## Probable transcriptional regulator (PA4135) in Pseudomonas aeruginosa

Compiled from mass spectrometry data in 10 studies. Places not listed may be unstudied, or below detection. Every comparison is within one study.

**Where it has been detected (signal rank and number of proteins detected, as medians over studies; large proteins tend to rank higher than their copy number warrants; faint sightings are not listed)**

• cultured cells; no. 1400 of 3300 (6 studies, 820 to 2300)
• cultured cells (Pseudomonas aeruginosa with Pseudomonas phage WCHPA-P1); no. 1500 of 3400 (1 study)
• intracellular in epithelial cells (Pseudomonas aeruginosa with Homo sapiens); no. 3000 of 4200 (1 study)

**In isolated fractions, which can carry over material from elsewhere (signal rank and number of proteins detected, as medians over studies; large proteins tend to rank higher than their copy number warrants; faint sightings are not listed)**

• cultured cells, extracellular vesicles; no. 430 of 1800 (1 study)

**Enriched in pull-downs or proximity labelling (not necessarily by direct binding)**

• probe-labelled, biotin-enriched proteins from Pseudomonas aeruginosa PAO1 cells; heme probe IW39 vs DMSO, cells grown in minimal medium: 2.6-fold (n=4)